# Equus caballus THBS4 Thrombospondin 4

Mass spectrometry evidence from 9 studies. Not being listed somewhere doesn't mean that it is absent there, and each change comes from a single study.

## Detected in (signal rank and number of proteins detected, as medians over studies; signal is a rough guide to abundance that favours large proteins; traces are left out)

- superficial digital flexor tendon	no. 5 of 4600 (1 study)
- deep digital flexor tendon	no. 15 of 3900 (1 study)
- articular cartilage	no. 17 of 3000 (1 study)
- common digital extensor tendon	no. 42 of 3800 (1 study)
- synovial fluid	no. 22 of 420 (2 studies, 16 to 28)
- right atrium	no. 1100 of 3900 (2 studies, 1000 to 1200)
- left atrium	no. 1000 of 3100 (3 studies, 1000 to 1100)
- right ventricle	no. 1200 of 4600 (1 study)
- left ventricle	no. 1200 of 3600 (2 studies, 1100 to 1200)

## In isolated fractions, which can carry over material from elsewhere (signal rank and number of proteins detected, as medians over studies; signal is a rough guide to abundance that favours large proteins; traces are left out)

- synovial fluid, depleted of abundant proteins	no. 13 of 280 (1 study)
- blood plasma, depleted of abundant proteins	no. 150 of 930 (1 study)

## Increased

- 1-2 years vs 3-6 months — laser-captured tendon fascicles from the superficial digital flexor tendon of horses — 3.7-fold (n=4)

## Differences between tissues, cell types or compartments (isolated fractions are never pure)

- deep digital flexor tendon vs common digital extensor tendon — Equus caballus — 5.2-fold higher (n=19)
- superficial digital flexor tendon vs common digital extensor tendon — Equus caballus — 12-fold higher (n=19)